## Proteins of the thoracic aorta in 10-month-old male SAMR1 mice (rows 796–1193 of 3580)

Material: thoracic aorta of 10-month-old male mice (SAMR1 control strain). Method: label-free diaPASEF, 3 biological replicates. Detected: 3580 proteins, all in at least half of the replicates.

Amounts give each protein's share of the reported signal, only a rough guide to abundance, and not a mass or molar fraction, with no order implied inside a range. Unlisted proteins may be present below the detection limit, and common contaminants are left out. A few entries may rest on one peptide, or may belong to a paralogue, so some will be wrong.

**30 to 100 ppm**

| Gene | Protein name |
| --- | --- |
| Abcf1 | ATP-binding cassette sub-family F member 1 |
| Abhd14b | Putative protein-lysine deacylase ABHD14B |
| Acad9 | Complex I assembly factor ACAD9, mitochondrial |
| Aco1 | Cytoplasmic aconitate hydratase |
| Acot1 | Acyl-coenzyme A thioesterase 1 |
| Acot13 | Acyl-coenzyme A thioesterase 13 |
| Acsl6 | Long-chain-fatty-acid--CoA ligase 6 |
| Acyp2 | Acylphosphatase-2 |
| Add3 | Gamma-adducin |
| Adh1 | Alcohol dehydrogenase 1 |
| Adss2 | Adenylosuccinate synthetase isozyme 2 |
| Afg2b | ATPase family gene 2 protein homolog B |
| Afg3l2 | Mitochondrial inner membrane m-AAA protease component AFG3L2 |
| Agpat2 | 1-acyl-sn-glycerol-3-phosphate acyltransferase beta |
| Ahsa1 | Activator of 90 kDa heat shock protein ATPase homolog 1 |
| Aldh4a1 | Delta-1-pyrroline-5-carboxylate dehydrogenase, mitochondrial |
| Aldh7a1 | Alpha-aminoadipic semialdehyde dehydrogenase |
| Ambp | Protein AMBP |
| Ank2 | Ankyrin-2 |
| Anp32a | Acidic leucine-rich nuclear phosphoprotein 32 family member A |
| Ap1b1 | AP-1 complex subunit beta-1 |
| Ap2a1 | AP-2 complex subunit alpha-1 |
| Ap2a2 | AP-2 complex subunit alpha-2 |
| Ap2m1 | AP-2 complex subunit mu |
| Apoc4 | Apolipoprotein C-IV |
| Apoo | MICOS complex subunit Mic26 |
| App | Amyloid-beta precursor protein |
| Aqp1 | Aquaporin-1 |
| Arcn1 | Coatomer subunit delta |
| Arhgap1 | Rho GTPase-activating protein 1 |
| Arl3 | ADP-ribosylation factor-like protein 3 |
| Arpc5 | Actin-related protein 2/3 complex subunit 5 |
| Asph | Aspartyl/asparaginyl beta-hydroxylase |
| Atl3 | Atlastin-3 |
| Atox1 | Copper transport protein ATOX1 |
| Atp1b1 | Sodium/potassium-transporting ATPase subunit beta-1 |
| Atp1b3 | Sodium/potassium-transporting ATPase subunit beta-3 |
| Atp2b1 | Plasma membrane calcium-transporting ATPase 1 |
| Atp5mg | ATP synthase F(0) complex subunit g, mitochondrial |
| Atp5mk | ATP synthase F(0) complex subunit k, mitochondrial |
| Bag3 | BAG family molecular chaperone regulator 3 |
| Bhmt | Betaine--homocysteine S-methyltransferase 1 |
| Bhmt2 | S-methylmethionine--homocysteine S-methyltransferase BHMT2 |
| Blmh | Bleomycin hydrolase |
| Blvra | Biliverdin reductase A |
| Btf3l4 | Transcription factor BTF3 homolog 4 |
| C4bpa | C4b-binding protein |
| Cab39 | Calcium-binding protein 39 |
| Camk2b | Calcium/calmodulin-dependent protein kinase type II subunit beta |
| Camk2d | Calcium/calmodulin-dependent protein kinase type II subunit delta |
| Cap2 | Adenylyl cyclase-associated protein 2 |
| Capg | Macrophage-capping protein |
| Capn1 | Calpain-1 catalytic subunit |
| Capza1 | F-actin-capping protein subunit alpha-1 |
| Carhsp1 | Calcium-regulated heat stable protein 1 |
| Casp3 | Caspase-3 |
| Cct7 | T-complex protein 1 subunit eta |
| Cfi | Complement factor I |
| Chmp2a | Charged multivesicular body protein 2a |
| Chp1 | Calcineurin B homologous protein 1 |
| Cisd1 | CDGSH iron-sulfur domain-containing protein 1 |
| Clec3b | Tetranectin |
| Cltb | Clathrin light chain B |
| Cnn2 | Calponin-2 |
| Comt | Catechol O-methyltransferase |
| Copb1 | Coatomer subunit beta |
| Copb2 | Coatomer subunit beta' |
| Copg1 | Coatomer subunit gamma-1 |
| Cops6 | COP9 signalosome complex subunit 6 |
| Coq6 | Ubiquinone biosynthesis monooxygenase COQ6, mitochondrial |
| Cpn2 | Carboxypeptidase N subunit 2 |
| Cr1l | Complement component receptor 1-like protein |
| Crat | Carnitine O-acetyltransferase |
| Crkl | Crk-like protein |
| Ctnnd1 | Catenin delta-1 |
| Cycs | Cytochrome c, somatic |
| Cygb | Cytoglobin |
| Dad1 | Dolichyl-diphosphooligosaccharide--protein glycosyltransferase subunit DAD1 |
| Dars1 | Aspartate--tRNA ligase, cytoplasmic |
| Dctn2 | Dynactin subunit 2 |
| Ddah2 | Putative hydrolase DDAH2 |
| Ddost | Dolichyl-diphosphooligosaccharide--protein glycosyltransferase 48 kDa subunit |
| Ddx1 | ATP-dependent RNA helicase DDX1 |
| Ddx3x | ATP-dependent RNA helicase DDX3X |
| Dhrs7 | Dehydrogenase/reductase SDR family member 7 |
| Dnajb4 | DnaJ homolog subfamily B member 4 |
| Dusp3 | Dual specificity protein phosphatase 3 |
| Dync1li1 | Cytoplasmic dynein 1 light intermediate chain 1 |
| Dynlrb1 | Dynein light chain roadblock-type 1 |
| Ech1 | Delta(3,5)-Delta(2,4)-dienoyl-CoA isomerase, mitochondrial |
| Echdc1 | Ethylmalonyl-CoA decarboxylase |
| Efhd1 | EF-hand domain-containing protein D1 |
| Efhd2 | EF-hand domain-containing protein D2 |
| Ehd3 | EH domain-containing protein 3 |
| Eif1a/Eif1ax | Eukaryotic translation initiation factor 1A |
| Eif2s1 | Eukaryotic translation initiation factor 2 subunit 1 |
| Eif3b | Eukaryotic translation initiation factor 3 subunit B |
| Eif3c | Eukaryotic translation initiation factor 3 subunit C |
| Elavl1 | ELAV-like protein 1 |
| Emilin1 | EMILIN-1 |
| Eml1 | Echinoderm microtubule-associated protein-like 1 |
| Eno2 | Gamma-enolase |
| Enpep | Glutamyl aminopeptidase |
| Epb41l2 | Band 4.1-like protein 2 |
| Eprs1 | Bifunctional glutamate/proline--tRNA ligase |
| Erp29 | Endoplasmic reticulum resident protein 29 |
| Erp44 | Endoplasmic reticulum resident protein 44 |
| Esyt2 | Extended synaptotagmin-2 |
| Exoc7 | Exocyst complex component 7 |
| F13a1 | Coagulation factor XIII A chain |
| Fabp5 | Fatty acid-binding protein 5 |
| Fbln1 | Fibulin-1 |
| Fdxr | NADPH:adrenodoxin oxidoreductase, mitochondrial |
| Fermt3 | Fermitin family homolog 3 |
| Flot1 | Flotillin-1 |
| Flot2 | Flotillin-2 |
| Fmo1 | Flavin-containing monooxygenase 1 |
| Gclc | Glutamate--cysteine ligase catalytic subunit |
| Gnao1 | Guanine nucleotide-binding protein G(o) subunit alpha |
| Got1 | Aspartate aminotransferase, cytoplasmic |
| Gp1ba | Platelet glycoprotein Ib alpha chain |
| Gpc6 | Glypican-6 |
| Grpel1 | GrpE protein homolog 1, mitochondrial |
| Gstt1 | Glutathione S-transferase theta-1 |
| Gstz1 | Maleylacetoacetate isomerase |
| H2-K1 | H-2 class I histocompatibility antigen, K-B alpha chain |
| H2-Q10 | H-2 class I histocompatibility antigen, Q10 alpha chain |
| Hagh | Hydroxyacylglutathione hydrolase, mitochondrial |
| Hars1 | Histidine--tRNA ligase, cytoplasmic |
| Hdgf | Hepatoma-derived growth factor |
| Hdlbp | Vigilin |
| Hibch | 3-hydroxyisobutyryl-CoA hydrolase, mitochondrial |
| Hip1 | Huntingtin-interacting protein 1 |
| Hk1 | Hexokinase-1 |
| Hnrnpab | Heterogeneous nuclear ribonucleoprotein A/B |
| Hnrnpd | Heterogeneous nuclear ribonucleoprotein D0 |
| Hpca | Neuron-specific calcium-binding protein hippocalcin |
| Hsd17b10 | 3-hydroxyacyl-CoA dehydrogenase type-2 |
| Hsd17b12 | Very-long-chain 3-oxoacyl-CoA reductase |
| Hsd17b4 | Peroxisomal multifunctional enzyme type 2 |
| Hspb6 | Heat shock protein beta-6 |
| Hsph1 | Heat shock protein 105 kDa |
| Hyou1 | Hypoxia up-regulated protein 1 |
| Igsf8 | Immunoglobulin superfamily member 8 |
| Il1rap | Interleukin-1 receptor accessory protein |
| Inmt | Indolethylamine N-methyltransferase |
| Iqgap1 | Ras GTPase-activating-like protein IQGAP1 |
| Irag1 | Inositol 1,4,5-triphosphate receptor associated 1 |
| Itgb5 | Integrin beta-5 |
| Itih3 | Inter-alpha-trypsin inhibitor heavy chain H3 |
| Itpr2 | Inositol 1,4,5-trisphosphate-gated calcium channel ITPR2 |
| Jchain | Immunoglobulin J chain |
| Kank2 | KN motif and ankyrin repeat domain-containing protein 2 |
| Kars1 | Lysine--tRNA ligase |
| Kctd12 | BTB/POZ domain-containing protein KCTD12 |
| Kgd4 | Alpha-ketoglutarate dehydrogenase component 4 |
| Khsrp | Far upstream element-binding protein 2 |
| Klkb1 | Plasma kallikrein |
| Kpnb1 | Importin subunit beta-1 |
| Krt19 | Keratin, type I cytoskeletal 19 |
| Lama2 | Laminin subunit alpha-2 |
| Lamp1 | Lysosome-associated membrane glycoprotein 1 |
| Lamp2 | Lysosome-associated membrane glycoprotein 2 |
| Lancl1 | Glutathione S-transferase LANCL1 |
| Lap3 | Cytosol aminopeptidase |
| Letmd1 | LETM1 domain-containing protein 1 |
| Lipe | Hormone-sensitive lipase |
| Lnpep | Leucyl-cystinyl aminopeptidase |
| Lox | Protein-lysine 6-oxidase |
| Lrpprc | Leucine-rich PPR motif-containing protein, mitochondrial |
| Lrrc59 | Leucine-rich repeat-containing protein 59 |
| Lypla1 | Acyl-protein thioesterase 1 |
| Macrod1 | ADP-ribose glycohydrolase MACROD1 |
| Macroh2a1 | Core histone macro-H2A.1 |
| Mamdc2 | MAM domain-containing protein 2 |
| Maoa | Amine oxidase [flavin-containing] A |
| Map1lc3b | Microtubule-associated protein 1 light chain 3 beta |
| Mapk3 | Mitogen-activated protein kinase 3 |
| Mapre1 | Microtubule-associated protein RP/EB family member 1 |
| Matr3 | Matrin-3 |
| Mbl2 | Mannose-binding protein C |
| Mccc2 | Methylcrotonoyl-CoA carboxylase beta chain, mitochondrial |
| Mical1 | [F-actin]-monooxygenase MICAL1 |
| Mmut | Methylmalonyl-CoA mutase, mitochondrial |
| Msrb3 | Methionine-R-sulfoxide reductase B3, mitochondrial |
| Mtap | S-methyl-5'-thioadenosine phosphorylase |
| Mtarc2 | Mitochondrial amidoxime reducing component 2 |
| Mtch2 | Mitochondrial carrier homolog 2 |
| Mthfd1 | C-1-tetrahydrofolate synthase, cytoplasmic |
| Mtpn | Myotrophin |
| Mup18/Mup6/Mup11/… | Major urinary protein 18 |
| Mvp | Major vault protein |
| Myh7 | Myosin-7 |
| Myl2 | Myosin regulatory light chain 2, ventricular/cardiac muscle isoform |
| Myl7 | Myosin regulatory light chain 2, atrial isoform |
| Mylk2 | Myosin light chain kinase 2, skeletal/cardiac muscle |
| Myof | Myoferlin |
| Nampt | Nicotinamide phosphoribosyltransferase |
| Nans | N-acetylneuraminate-9-phosphate synthase |
| Napa | Alpha-soluble NSF attachment protein |
| Naxe | NAD(P)H-hydrate epimerase |
| Ndrg1 | Protein NDRG1 |
| Ndufa11 | NADH dehydrogenase [ubiquinone] 1 alpha subcomplex subunit 11 |
| Ndufa12 | NADH dehydrogenase [ubiquinone] 1 alpha subcomplex subunit 12 |
| Ndufa7 | NADH dehydrogenase [ubiquinone] 1 alpha subcomplex subunit 7 |
| Ndufa8 | NADH dehydrogenase [ubiquinone] 1 alpha subcomplex subunit 8 |
| Ndufb3 | NADH dehydrogenase [ubiquinone] 1 beta subcomplex subunit 3 |
| Ndufs6 | NADH dehydrogenase [ubiquinone] iron-sulfur protein 6, mitochondrial |
| Ndufs8 | NADH dehydrogenase [ubiquinone] iron-sulfur protein 8, mitochondrial |
| Nebl | LIM zinc-binding domain-containing Nebulette |
| Nedd8 | Ubiquitin-like protein NEDD8 |
| Nefl | Neurofilament light polypeptide |
| Nexn | Nexilin |
| Nid1 | Nidogen-1 |
| Nipsnap2 | Protein NipSnap homolog 2 |
| Nlrx1 | NLR family member X1 |
| Nono | Non-POU domain-containing octamer-binding protein |
| Npepps | Puromycin-sensitive aminopeptidase |
| Npm1 | Nucleophosmin |
| Npnt | Nephronectin |
| Nqo1 | NAD(P)H dehydrogenase [quinone] 1 |
| Nras | GTPase NRas |
| Nsf | Vesicle-fusing ATPase |
| Nucb1 | Nucleobindin-1 |
| Nudc | Nuclear migration protein nudC |
| Nudcd3 | NudC domain-containing protein 3 |
| Numa1 | Nuclear mitotic apparatus protein 1 |
| Ola1 | Obg-like ATPase 1 |
| Opa1 | Dynamin-like GTPase OPA1, mitochondrial |
| P01631 | Ig kappa chain V-II region 26-10 |
| P01644 | Ig kappa chain V-V region HP R16.7 |
| P01680 | Ig kappa chain V-IV region S107B |
| P01796 | Ig heavy chain V-III region A4 |
| Pa2g4 | Proliferation-associated protein 2G4 |
| Pabpc1 | Polyadenylate-binding protein 1 |
| Pafah1b1 | Platelet-activating factor acetylhydrolase IB subunit beta |
| Paics | Bifunctional phosphoribosylaminoimidazole carboxylase/phosphoribosylaminoimidazole succinocarboxamide synthetase |
| Pak2 | Serine/threonine-protein kinase PAK 2 |
| Pawr | PRKC apoptosis WT1 regulator protein |
| Pbxip1 | Pre-B-cell leukemia transcription factor-interacting protein 1 |
| Pcbp2 | Poly(rC)-binding protein 2 |
| Pck2 | Phosphoenolpyruvate carboxykinase [GTP], mitochondrial |
| Pcolce | Procollagen C-endopeptidase enhancer 1 |
| Pdap1 | 28 kDa heat- and acid-stable phosphoprotein |
| Pde3a | cGMP-inhibited 3',5'-cyclic phosphodiesterase 3A |
| Pdlim4 | PDZ and LIM domain protein 4 |
| Pdxk | Pyridoxal kinase |
| Pef1 | Peflin |
| Pfdn2 | Prefoldin subunit 2 |
| Pfdn5 | Prefoldin subunit 5 |
| Phgdh | D-3-phosphoglycerate dehydrogenase |
| Pi16 | Peptidase inhibitor 16 |
| Plcd1 | 1-phosphatidylinositol 4,5-bisphosphate phosphodiesterase delta-1 |
| Plgrkt | Plasminogen receptor (KT) |
| Plp1 | Myelin proteolipid protein |
| Pmm2 | Phosphomannomutase 2 |
| Por | NADPH--cytochrome P450 reductase |
| Ppif | Peptidyl-prolyl cis-trans isomerase F, mitochondrial |
| Ppme1 | Protein phosphatase methylesterase 1 |
| Ppp1r7 | Protein phosphatase 1 regulatory subunit 7 |
| Prdx4 | Peroxiredoxin-4 |
| Prkg1 | cGMP-dependent protein kinase 1 |
| Prxl2a | Peroxiredoxin-like 2A |
| Psma2 | Proteasome subunit alpha type-2 |
| Psmb2 | Proteasome subunit beta type-2 |
| Psmb5 | Proteasome subunit beta type-5 |
| Psmc1 | 26S proteasome regulatory subunit 4 |
| Psmc3 | 26S proteasome regulatory subunit 6A |
| Psmc5 | 26S proteasome regulatory subunit 8 |
| Psmd11 | 26S proteasome non-ATPase regulatory subunit 11 |
| Psmd13 | 26S proteasome non-ATPase regulatory subunit 13 |
| Psmd14 | 26S proteasome non-ATPase regulatory subunit 14 |
| Psmd2 | 26S proteasome non-ATPase regulatory subunit 2 |
| Psmd5 | 26S proteasome non-ATPase regulatory subunit 5 |
| Psmd6 | 26S proteasome non-ATPase regulatory subunit 6 |
| Psmd7 | 26S proteasome non-ATPase regulatory subunit 7 |
| Ptbp1 | Polypyrimidine tract-binding protein 1 |
| Ptges3 | Prostaglandin E synthase 3 |
| Ptpn11 | Tyrosine-protein phosphatase non-receptor type 11 |
| Pygb | Glycogen phosphorylase, brain form |
| Qars1 | Glutamine--tRNA ligase |
| Qdpr | Dihydropteridine reductase |
| Rab14 | Ras-related protein Rab-14 |
| Rab1b | Ras-related protein Rab-1B |
| Rab2a | Ras-related protein Rab-2A |
| Rab5b | Ras-related protein Rab-5B |
| Rad23a | UV excision repair protein RAD23 homolog A |
| Rad23b | UV excision repair protein RAD23 homolog B |
| Rala | Ras-related protein Ral-A |
| Rbbp9 | Serine hydrolase RBBP9 |
| Rbm3 | RNA-binding protein 3 |
| Rbms3/Rbms1 | RNA-binding motif, single-stranded-interacting protein 3 |
| Rbp4 | Retinol-binding protein 4 |
| Rbpms | RNA-binding protein with multiple splicing |
| Rpl10a | Large ribosomal subunit protein uL1 |
| Rpl12 | Large ribosomal subunit protein uL11 |
| Rpl13a | Large ribosomal subunit protein uL13 |
| Rpl15 | Large ribosomal subunit protein eL15 |
| Rpl19 | Large ribosomal subunit protein eL19 |
| Rpl23a | Large ribosomal subunit protein uL23 |
| Rpl26 | Large ribosomal subunit protein uL24 |
| Rpl27 | Large ribosomal subunit protein eL27 |
| Rpl31 | Large ribosomal subunit protein eL31 |
| Rpl35 | Large ribosomal subunit protein uL29 |
| Rpl4 | Large ribosomal subunit protein uL4 |
| Rpl7a | Large ribosomal subunit protein eL8 |
| Rpl8 | Large ribosomal subunit protein uL2 |
| Rpl9 | Large ribosomal subunit protein uL6 |
| Rplp0 | Large ribosomal subunit protein uL10 |
| Rplp1 | Large ribosomal subunit protein P1 |
| Rpn2 | Dolichyl-diphosphooligosaccharide--protein glycosyltransferase subunit 2 |
| Rps10 | Small ribosomal subunit protein eS10 |
| Rps11 | Small ribosomal subunit protein uS17 |
| Rps13 | Small ribosomal subunit protein uS15 |
| Rps14 | Small ribosomal subunit protein uS11 |
| Rps15 | Small ribosomal subunit protein uS19 |
| Rps15a | Small ribosomal subunit protein uS8 |
| Rps16 | Small ribosomal subunit protein uS9 |
| Rps18 | Small ribosomal subunit protein uS13 |
| Rps20 | Small ribosomal subunit protein uS10 |
| Rps21 | Small ribosomal subunit protein eS21 |
| Rps27 | Small ribosomal subunit protein eS27 |
| Rps3a | Small ribosomal subunit protein eS1 |
| Rps6 | Small ribosomal subunit protein eS6 |
| Rtcb | RNA-splicing ligase RtcB homolog |
| Rtn4 | Reticulon-4 |
| RTRAF | RNA transcription, translation and transport factor protein |
| Rwdd1 | RWD domain-containing protein 1 |
| S100a4 | Protein S100-A4 |
| Sarnp | SAP domain-containing ribonucleoprotein |
| Scgb1a1 | Uteroglobin |
| Scp2 | Sterol carrier protein 2 |
| Sec31b | Protein transport protein Sec31B |
| Serpina6 | Corticosteroid-binding globulin |
| Serpind1 | Heparin cofactor 2 |
| Serpinf1 | Pigment epithelium-derived factor |
| Sf1 | Splicing factor 1 |
| Sfpq | Splicing factor, proline- and glutamine-rich |
| Sfxn1 | Sideroflexin-1 |
| Sgcb | Beta-sarcoglycan |
| Sgce | Epsilon-sarcoglycan |
| Slc25a12 | Electrogenic aspartate/glutamate antiporter SLC25A12, mitochondrial |
| Slc25a20 | Mitochondrial carnitine/acylcarnitine carrier protein |
| Slc25a24 | Mitochondrial adenyl nucleotide antiporter SLC25A24 |
| Slc29a1 | Equilibrative nucleoside transporter 1 |
| Smc1a | Structural maintenance of chromosomes protein 1A |
| Sncg | Gamma-synuclein |
| Snd1 | Staphylococcal nuclease domain-containing protein 1 |
| Snrpd3 | Small nuclear ribonucleoprotein Sm D3 |
| Sntb2 | Beta-2-syntrophin |
| Snx2 | Sorting nexin-2 |
| Sorbs3 | Vinexin |
| Sord | Sorbitol dehydrogenase |
| Spcs2 | Signal peptidase complex subunit 2 |
| Srm | Spermidine synthase |
| Srsf4 | Serine/arginine-rich splicing factor 4 |
| Ssr1 | Translocon-associated protein subunit alpha |
| St13 | Hsc70-interacting protein |
| Steap3 | Metalloreductase STEAP3 |
| Ston1 | Stonin-1 |
| Strap | Serine-threonine kinase receptor-associated protein |
| Stxbp1 | Syntaxin-binding protein 1 |
| Sun2 | SUN domain-containing protein 2 |
| Susd2 | Sushi domain-containing protein 2 |
| Tardbp | TAR DNA-binding protein 43 |
| Tes | Testin |
| Thsd4 | Thrombospondin type-1 domain-containing protein 4 |
| Thy1 | Thy-1 membrane glycoprotein |
| Tmem109 | Voltage-gated monoatomic cation channel TMEM109 |
| Tnnc2 | Troponin C, skeletal muscle |
| Tns2 | Tensin-2 |
| Tomm70 | Mitochondrial import receptor subunit TOM70 |
| Tppp3 | Tubulin polymerization-promoting protein family member 3 |
| Tpt1 | Translationally-controlled tumor protein |
| Trim28 | Transcription intermediary factor 1-beta |
| Trmt112 | Multifunctional methyltransferase subunit TRM112-like protein |
| Tsn | Translin |
| Ttll12 | Tubulin--tyrosine ligase-like protein 12 |
| Tubb1 | Tubulin beta-1 chain |
| Twf1 | Twinfilin-1 |
| Txnl1 | Thioredoxin-like protein 1 |
| U2af1 | Splicing factor U2AF 35 kDa subunit |
| Ubap2l | Ubiquitin-associated protein 2-like |
| Ube2d2 | Ubiquitin-conjugating enzyme E2 D2 |
| Ube2l3 | Ubiquitin-conjugating enzyme E2 L3 |
| Uggt1 | UDP-glucose:glycoprotein glucosyltransferase 1 |
| Ugp2 | UTP--glucose-1-phosphate uridylyltransferase |
| Unc45a | Protein unc-45 homolog A |
| Uqcr10 | Cytochrome b-c1 complex subunit 9 |
| Uqcrq | Cytochrome b-c1 complex subunit 8 |
| Usp14 | Ubiquitin carboxyl-terminal hydrolase 14 |
| Vapb | Vesicle-associated membrane protein-associated protein B |
| Vars1 | Valine--tRNA ligase |
| Vasp | Vasodilator-stimulated phosphoprotein |
| Vps29 | Vacuolar protein sorting-associated protein 29 |
| Vps35 | Vacuolar protein sorting-associated protein 35 |
| Yars1 | Tyrosine--tRNA ligase, cytoplasmic |
| Zfyve26 | Zinc finger FYVE domain-containing protein 26 |